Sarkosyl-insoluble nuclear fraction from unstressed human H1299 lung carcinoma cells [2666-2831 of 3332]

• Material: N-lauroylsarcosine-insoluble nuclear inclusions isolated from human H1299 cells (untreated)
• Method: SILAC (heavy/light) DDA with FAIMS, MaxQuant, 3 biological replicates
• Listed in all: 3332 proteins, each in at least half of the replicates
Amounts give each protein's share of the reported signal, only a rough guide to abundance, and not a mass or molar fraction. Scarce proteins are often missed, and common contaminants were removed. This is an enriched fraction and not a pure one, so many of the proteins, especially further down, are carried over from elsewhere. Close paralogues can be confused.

BAR/IMD domain-containing adapter protein 2-like 1 (BAIAP2L1): 5.3 ppm, known location: cytoplasm and cytoskeleton; HEAT repeat-containing protein 5B (HEATR5B): 5.3 ppm, known location: cytoplasm and perinuclear region; Protein phosphatase 1A (PPM1A): 5.3 ppm, known location: nucleus and cytoplasm; Protein FAM193A (FAM193A): 5.3 ppm; Ubiquitin carboxyl-terminal hydrolase isozyme L5 (UCHL5): 5.2 ppm, known location: cytoplasm and nucleus; Clustered mitochondria protein homolog (CLUH): 5.2 ppm, known location: cytoplasm and cytoplasmic granule; Dimethyladenosine transferase 2, mitochondrial (TFB2M): 5.2 ppm, known location: mitochondrion; Radical S-adenosyl methionine domain-containing protein 1, mitochondrial (RSAD1): 5.2 ppm, known location: mitochondrion; Trimethyllysine dioxygenase, mitochondrial (TMLHE): 5.2 ppm, known location: mitochondrion; WD repeat and HMG-box DNA-binding protein 1 (WDHD1): 5.2 ppm, known location: nucleus and nucleoplasm; Activating signal cointegrator 1 complex subunit 2 (ASCC2): 5.2 ppm, known location: nucleus; Glutamate--cysteine ligase regulatory subunit (GCLM): 5.2 ppm; Type 2 phosphatidylinositol 4,5-bisphosphate 4-phosphatase (PIP4P2): 5.2 ppm, known location: late endosome membrane and lysosome; Kinesin-like protein KIF1B (KIF1B): 5.2 ppm, known location: cytoplasm and cytoskeleton; Xaa-Arg dipeptidase (PM20D2): 5.2 ppm; Aprataxin (APTX): 5.1 ppm, known location: nucleus and nucleoplasm; 2-methoxy-6-polyprenyl-1,4-benzoquinol methylase, mitochondrial (COQ5): 5.1 ppm, known location: mitochondrion; Endonuclease III-like protein 1 (NTHL1): 5.1 ppm, known location: nucleus and mitochondrion; Sorting nexin-33 (SNX33): 5.1 ppm, known location: cytoplasm and cytosol; Protein LSM14 homolog A (LSM14A): 5.1 ppm, known location: cytoplasm and p-body; Regulator of G-protein signaling 20 (RGS20): 5.1 ppm, known location: membrane and nucleus.
Nucleolar protein 9 (NOP9): 5.1 ppm; F-box/LRR-repeat protein 6 (FBXL6): 5.1 ppm; Membrane-bound acylglycerophosphatidylinositol O-acyltransferase MBOAT7 (MBOAT7): 5.1 ppm, known location: endoplasmic reticulum; Purine nucleoside phosphorylase (PNP): 5.1 ppm, known location: cytoplasm; Neurabin-2 (PPP1R9B): 5.1 ppm, known location: cytoplasm and cytoskeleton; Mitochondrial genome maintenance exonuclease 1 (MGME1): 5.1 ppm, known location: mitochondrion; Oligophrenin-1 (OPHN1): 5.1 ppm, known location: postsynapse and presynapse; Large ribosomal subunit protein mL45 (MRPL45): 5.1 ppm, known location: mitochondrion; Run domain Beclin-1-interacting and cysteine-rich domain-containing protein (RUBCN): 5.1 ppm, known location: late endosome and lysosome; Serine/threonine-protein kinase Nek6 (NEK6): 5 ppm, known location: cytoplasm and nucleus; Dual specificity protein phosphatase 1 (DUSP1): 5 ppm, known location: nucleus; TELO2-interacting protein 1 homolog (TTI1): 5 ppm, known location: cytoplasm; Ligand-dependent nuclear receptor-interacting factor 1 (LRIF1): 5 ppm, known location: chromosome and nucleus; Translation initiation factor eIF2B subunit alpha (EIF2B1): 5 ppm, known location: cytoplasm and cytosol; Centrosomal protein of 44 kDa (CEP44): 5 ppm, known location: cytoplasm and cytoskeleton; CDK5 regulatory subunit-associated protein 3 (CDK5RAP3): 5 ppm, known location: endoplasmic reticulum and cytoplasm; Nuclear transcription factor Y subunit gamma (NFYC): 5 ppm, known location: nucleus; Fibroblast growth factor 2 (FGF2): 5 ppm, known location: secreted and nucleus; Carnitine O-palmitoyltransferase 1, liver isoform (CPT1A): 5 ppm, known location: mitochondrion; snRNA-activating protein complex subunit 3 (SNAPC3): 5 ppm, known location: nucleus; 2-(3-amino-3-carboxypropyl)histidine synthase subunit 2 (DPH2): 5 ppm.
NEDD4 family-interacting protein 1 (NDFIP1): 5 ppm, known location: endosome membrane and Golgi; Vacuolar protein sorting-associated protein 45 (VPS45): 5 ppm, known location: Golgi and endosome membrane; Legumain (LGMN): 5 ppm, known location: lysosome; mRNA cap guanine-N(7) methyltransferase (RNMT): 5 ppm, known location: nucleus; Integrin alpha-V (ITGAV): 5 ppm, known location: cell membrane and cell junction; Coiled-coil and C2 domain-containing protein 1A (CC2D1A): 5 ppm, known location: cytoplasm and nucleus; Anaphase-promoting complex subunit 2 (ANAPC2): 5 ppm; ADP-ribosylation factor-like protein 8B (ARL8B/ARL8A): 4.9 ppm, known location: late endosome membrane and lysosome; Ras-related protein Rab-7L1 (RAB29): 4.9 ppm, known location: cell membrane and cytoplasm; Regulator of G-protein signaling 12 (RGS12): 4.9 ppm, known location: nucleus and cytoplasm; ERO1-like protein alpha (ERO1A): 4.9 ppm, known location: endoplasmic reticulum and Golgi; ADP-ribosylation factor-like protein 16 (ARL16): 4.9 ppm, known location: cytoplasm; Ribosome-releasing factor 2, mitochondrial (GFM2): 4.9 ppm, known location: mitochondrion; Procollagen galactosyltransferase 1 (COLGALT1): 4.9 ppm, known location: endoplasmic reticulum; Autophagy-related protein 2 homolog B (ATG2B): 4.9 ppm, known location: preautophagosomal structure membrane and lipid droplet; Ran-binding protein 6 (RANBP6): 4.9 ppm, known location: cytoplasm and nucleus; Tubulin-specific chaperone D (TBCD): 4.9 ppm, known location: cell junction and tight junction; Solute carrier family 12 member 2 (SLC12A2): 4.8 ppm, known location: basolateral cell membrane; Protein arginine methyltransferase NDUFAF7, mitochondrial (NDUFAF7): 4.8 ppm, known location: mitochondrion; BAG family molecular chaperone regulator 3 (BAG3): 4.8 ppm, known location: nucleus and cytoplasm; Methylmalonyl-CoA mutase, mitochondrial (MMUT): 4.8 ppm, known location: mitochondrion and cytoplasm.
Intersectin-2 (ITSN2): 4.8 ppm, known location: cytoplasm; DNA primase small subunit (PRIM1): 4.8 ppm; FK506-binding protein 15 (FKBP15): 4.8 ppm, known location: cytoplasm and cell projection; Nectin-2 (NECTIN2): 4.8 ppm, known location: cell membrane; Sulfhydryl oxidase 1 (QSOX1): 4.8 ppm, known location: Golgi and secreted; AMP deaminase 2 (AMPD2): 4.8 ppm; ARL14 effector protein (ARL14EP): 4.8 ppm, known location: cytoplasm; Tripartite motif-containing protein 14 (TRIM14): 4.8 ppm, known location: mitochondrion and cytoplasmic vesicle; Trinucleotide repeat-containing gene 6A protein (TNRC6A): 4.7 ppm, known location: cytoplasm and p-body; Metaxin-2 (MTX2): 4.7 ppm, known location: mitochondrion; Zinc finger MYM-type protein 4 (ZMYM4): 4.7 ppm; E3 SUMO-protein ligase PIAS2 (PIAS2): 4.7 ppm, known location: nucleus and pml body; Testis-expressed protein 264 (TEX264): 4.7 ppm, known location: endoplasmic reticulum and cytoplasmic vesicle; E2F-associated phosphoprotein (EAPP): 4.7 ppm, known location: cytoplasm and nucleus; COP9 signalosome complex subunit 4 (COPS4): 4.7 ppm, known location: cytoplasm and nucleus; Translation initiation factor eIF2B subunit gamma (EIF2B3): 4.7 ppm, known location: cytoplasm and cytosol; GTP:AMP phosphotransferase AK3, mitochondrial (AK3): 4.7 ppm, known location: mitochondrion; DENN domain-containing protein 3 (DENND3): 4.7 ppm, known location: cytoplasm; F-box/WD repeat-containing protein 5 (FBXW5): 4.7 ppm, known location: cytoplasm; ATP-dependent RNA helicase TDRD9 (TDRD9): 4.7 ppm, known location: cytoplasm and nucleus; 5-aminolevulinate synthase, non-specific, mitochondrial (ALAS1): 4.7 ppm, known location: mitochondrion.
Junctophilin-1 (JPH1): 4.7 ppm, known location: cell membrane and endoplasmic reticulum; Pyruvate carboxylase, mitochondrial (PC): 4.7 ppm, known location: mitochondrion; Vacuolar protein sorting-associated protein 72 homolog (VPS72): 4.7 ppm, known location: nucleus; F-box/SPRY domain-containing protein 1 (FBXO45): 4.7 ppm, known location: secreted and postsynaptic cell membrane; Pyruvate dehydrogenase protein X component, mitochondrial (PDHX): 4.7 ppm, known location: mitochondrion; Transmembrane protein 59 (TMEM59): 4.7 ppm, known location: late endosome membrane and lysosome; UDP-N-acetylglucosamine transferase subunit ALG13 (ALG13): 4.7 ppm, known location: endoplasmic reticulum; Exocyst complex component 6 (EXOC6): 4.7 ppm, known location: cytoplasm and perinuclear region; Signal peptide peptidase (HM13): 4.7 ppm, known location: endoplasmic reticulum and membrane; Nuclear envelope pore membrane protein POM 121 (POM121/POM121C): 4.7 ppm, known location: nucleus and nuclear pore complex; Probable glutathione peroxidase 8 (GPX8): 4.6 ppm, known location: membrane; Zinc finger HIT domain-containing protein 2 (ZNHIT2): 4.6 ppm; Histone-lysine N-methyltransferase SUV39H1 (SUV39H1): 4.6 ppm, known location: nucleus and nucleoplasm; Ataxin-2-like protein (ATXN2L): 4.6 ppm, known location: membrane and cytoplasm; Corrinoid adenosyltransferase MMAB (MMAB): 4.6 ppm, known location: mitochondrion; Serine protease HTRA2, mitochondrial (HTRA2): 4.6 ppm, known location: mitochondrion and endoplasmic reticulum; Kinesin-associated protein 3 (KIFAP3): 4.6 ppm; Monocarboxylate transporter 4 (SLC16A3): 4.6 ppm, known location: cell membrane and basolateral cell membrane; G1/S-specific cyclin-D3 (CCND3): 4.6 ppm, known location: nucleus and cytoplasm; Exosome complex component RRP45 (EXOSC9): 4.6 ppm, known location: cytoplasm and nucleus; Lysine-specific demethylase 4A (KDM4A): 4.6 ppm, known location: nucleus.
Transcription factor MafK (MAFK): 4.6 ppm, known location: nucleus; Proline and serine-rich protein 3 (PROSER3): 4.6 ppm, known location: cytoplasm and cytoskeleton; Sphingosine-1-phosphate lyase 1 (SGPL1): 4.6 ppm, known location: endoplasmic reticulum; BTB/POZ domain-containing adapter for CUL3-mediated RhoA degradation protein 2 (TNFAIP1): 4.6 ppm, known location: cytoplasm and nucleus; FERM domain-containing protein 8 (FRMD8): 4.6 ppm, known location: cytoplasm and cytosol; Mitochondrial ribosome-associated GTPase 1 (MTG1): 4.6 ppm, known location: mitochondrion; Squalene monooxygenase (SQLE): 4.6 ppm, known location: microsome membrane and endoplasmic reticulum; NBPF family member NBPF10 (NBPF10/NBPF20/NBPF19/…): 4.6 ppm, known location: cytoplasm; Phospholipid-transporting ATPase IA (ATP8A1): 4.6 ppm, known location: cytoplasmic vesicle and secretory vesicle; E3 ubiquitin-protein ligase BRE1B (RNF40): 4.6 ppm, known location: nucleus; Serine/threonine-protein kinase RIO2 (RIOK2): 4.5 ppm, known location: cytoplasm; Tripartite motif-containing protein 26 (TRIM26): 4.5 ppm, known location: cytoplasm and nucleus; STAM-binding protein (STAMBP): 4.5 ppm, known location: nucleus and membrane; Fizzy-related protein homolog (FZR1): 4.5 ppm, known location: nucleus and cytoplasm; Cystathionine gamma-lyase (CTH): 4.5 ppm, known location: cytoplasm; HAUS augmin-like complex subunit 8 (HAUS8): 4.5 ppm, known location: cytoplasm and cytoskeleton; Interferon-induced protein with tetratricopeptide repeats 3 (IFIT3): 4.5 ppm, known location: cytoplasm and mitochondrion; Histidine ammonia-lyase (HAL): 4.5 ppm; Carboxy-terminal domain RNA polymerase II polypeptide A small phosphatase 1 (CTDSP1): 4.5 ppm, known location: nucleus; Oxygen-dependent coproporphyrinogen-III oxidase, mitochondrial (CPOX): 4.5 ppm, known location: mitochondrion; Protein sprouty homolog 4 (SPRY4): 4.5 ppm, known location: cytoplasm and cell projection.
HEAT repeat-containing protein 6 (HEATR6): 4.5 ppm; N-alpha-acetyltransferase 50 (NAA50): 4.5 ppm, known location: cytoplasm and nucleus; Terminal nucleotidyltransferase 5A (TENT5A): 4.5 ppm, known location: cytoplasm; CTD small phosphatase-like protein 2 (CTDSPL2): 4.5 ppm; Mitogen-activated protein kinase kinase kinase kinase 3 (MAP4K3): 4.5 ppm; Serine/threonine-protein kinase OSR1 (OXSR1): 4.5 ppm, known location: cytoplasm; Exocyst complex component 8 (EXOC8): 4.5 ppm, known location: cytoplasm and perinuclear region; Centrosomal protein of 89 kDa (CEP89): 4.5 ppm, known location: cytoplasm and cytosol; DNA replication ATP-dependent helicase/nuclease DNA2 (DNA2): 4.5 ppm, known location: nucleus and mitochondrion; Origin recognition complex subunit 4 (ORC4): 4.5 ppm, known location: nucleus; Myb-related protein A (MYBL1): 4.4 ppm, known location: nucleus; EPM2A-interacting protein 1 (EPM2AIP1): 4.4 ppm, known location: endoplasmic reticulum; NF-kappa-B inhibitor-like protein 1 (NFKBIL1): 4.4 ppm, known location: nucleus; T-box transcription factor TBX18 (TBX18): 4.4 ppm, known location: nucleus; Serine/threonine-protein phosphatase 4 regulatory subunit 3A (PPP4R3A/PPP4R3B): 4.4 ppm, known location: cytoplasm and cytoskeleton; SCAN domain-containing protein 1 (SCAND1): 4.4 ppm, known location: nucleus; O-phosphoseryl-tRNA(Sec) selenium transferase (SEPSECS): 4.4 ppm, known location: cytoplasm; Aurora kinase B (AURKB): 4.4 ppm, known location: nucleus and chromosome; ADP-ribosylhydrolase ARH3 (ADPRS): 4.4 ppm, known location: nucleus and cytoplasm; DDB1- and CUL4-associated factor 5 (DCAF5): 4.4 ppm; TNFAIP3-interacting protein 2 (TNIP2): 4.3 ppm, known location: cytoplasm and nucleus.
Prickle planar cell polarity protein 3 (PRICKLE3): 4.3 ppm, known location: cytoplasm and cell membrane; Zinc finger protein 507 (ZNF507): 4.3 ppm, known location: nucleus; WD repeat-containing protein 44 (WDR44): 4.3 ppm, known location: cytoplasm and cytosol; Carboxypeptidase A4 (CPA4): 4.3 ppm, known location: secreted; Ubiquitin-conjugating enzyme E2 C (UBE2C): 4.3 ppm; Trinucleotide repeat-containing gene 18 protein (TNRC18): 4.3 ppm; Mixed lineage kinase domain-like protein (MLKL): 4.3 ppm, known location: cytoplasm and cell membrane; Structure-specific endonuclease subunit EME1 (EME1): 4.3 ppm, known location: nucleus and nucleolus; N-alpha-acetyltransferase 10 (NAA10): 4.3 ppm, known location: cytoplasm and nucleus; BRCA2 and CDKN1A-interacting protein (BCCIP): 4.3 ppm, known location: nucleus and cytoplasm; Membrane-associated progesterone receptor component 1 (PGRMC1): 4.3 ppm, known location: microsome membrane and smooth endoplasmic reticulum membrane; Phosphatidylinositol 4-kinase type 2-alpha (PI4K2A): 4.3 ppm, known location: Golgi and membrane raft; Ubiquitin-conjugating enzyme E2 N (UBE2N/UBE2NL): 4.2 ppm, known location: nucleus and cytoplasm; sn-1-specific diacylglycerol lipase ABHD11 (ABHD11): 4.2 ppm, known location: mitochondrion; Transforming growth factor-beta receptor-associated protein 1 (TGFBRAP1): 4.2 ppm, known location: cytoplasm and early endosome; Tastin (TROAP): 4.2 ppm, known location: cytoplasm; Hexokinase-1 (HK1): 4.2 ppm, known location: mitochondrion and cytoplasm; F-box only protein 7 (FBXO7): 4.2 ppm, known location: cytoplasm and nucleus; 6-pyruvoyl tetrahydrobiopterin synthase (PTS): 4.2 ppm.